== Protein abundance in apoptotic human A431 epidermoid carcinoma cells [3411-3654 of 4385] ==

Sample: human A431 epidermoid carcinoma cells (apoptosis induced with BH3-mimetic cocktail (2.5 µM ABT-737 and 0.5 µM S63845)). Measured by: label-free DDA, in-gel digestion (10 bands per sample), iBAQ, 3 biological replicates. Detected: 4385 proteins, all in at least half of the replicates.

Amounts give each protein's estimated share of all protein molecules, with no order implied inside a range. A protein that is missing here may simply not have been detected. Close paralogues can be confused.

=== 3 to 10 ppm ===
ABCB10; ABCF2; ABHD16A; AMDHD2; ARFGEF2; ARHGAP8; ARMCX3; ASCC1; ASH2L; ATP6V0A1; ATP9A; BACC1; BCAP29; BLOC1S5; BOP1; CACUL1; CALD1; CASP4; CCDC51; CCDC86; CCNH; CCZ1/CCZ1B; CDC37L1; CDK11B/CDK11A; CHKB; CLPTM1L; CNN3.
CNOT10; CNOT11; COG5; COL1A1; COL3A1; CORO7; CPD; CPNE2; CTSC; CTSL; DHX29; DIP2B; DNAJC17; DOLPP1; DPH2; DTX3L; EDC4; EEF1AKMT4; ELP2; EPS15L1; ERCC2; EXOC2; EXOC6B; FBXO3; FECH; FTSJ1; GBP4.
GID8; GIGYF2; GINS2; GIT1; GOLGB1; GOLIM4; GPN1; GSTZ1; HACD2; HMGCS1; HPF1; INTS14; IPO13; ISCA1; JUN; KCNAB2; KCTD5; KIF13B; KIF2C; LAMC1; LEMD3; LETMD1; LIG1; LRP1; LRRC20; LSG1; MAFF.
MANBA; MCRIP1; MED11; MED4; METTL3; MLLT1; MMAA; MNAT1; MRI1; MTMR1; MTPAP; NDUFAF1; NECAP1; NELFA; NELFE; NHSL3; NLE1; NOL11; NUDT15; NUP153; OS9; PAK1; PAPOLA; PARVB; PDPK2P/PDPK1; PELP1; PEX13.
PHF6; PIGO; PIP; PLCG1; PLEKHA1; PM20D2; POGLUT1; POLR3C; POSTN; PPP2R1B; PPP2R5A; PPP4R3B; PRIM1; PRKACB; PTPN23; QRICH1; RAB29; RAB2B; RABL6; RARS2; RBM4; RBM7; RBMXL1; REL; RMC1; RNASE7; ROCK1.
RPAP3; RRP8; RTL8C/RTL8A; RXRA/RXRG; SETD3; SHC1; SHPK; SIL1; SLC33A1; SLFN5; SLTM; SNAP29; SNIP1; SPC25; STAT5B; STK39; STK4; STX10; STX18; SYNE2; SYTL1; SZRD1; TBC1D15; TBC1D17; TEP1; TERF2IP; TFB1M.
TFB2M; TGOLN2; TINAGL1; TMEM50A; TNNC1; TP53; TPPP3; TRAPPC6B; TRIP4; TRIT1; TTC27; TXLNG; UACA; UBE2T; UBE4A; UPF3B; UQCC4; USP8; VIPAS39; VPS18; WARS2; WBP11; WDFY1; WDHD1; WDR13; WDR3; WRAP53.
XRN1; YBEY; ZWILCH.

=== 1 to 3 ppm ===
AAGAB; ACIN1; AGO3; ALG3; AP3S2; ARMH3; ASCC2; BAG5; CDC42BPB; CDK4; CMTR1; CROT; DDX55; DEF6; DHRS7B; FAM20B; FERMT2; GALNT6; GCDH; GTF2E1; GTPBP10.
HRNR; HSD17B2; ITPRIP; LRRFIP1; MFF; MOSPD2; MX1/MX2; NARS2; NDUFAF6; PELO; PHKB; PHKG2; PIK3R4; POLA2; POLR3A; PTPRA; QKI; RBM17; RETSAT; RNASEH2B; RNF170.
RWDD1; SHARPIN; SLC16A3; SMC6; SNX4; TIMM10B; TRAPPC4; TRNT1; VPS52; WDR37.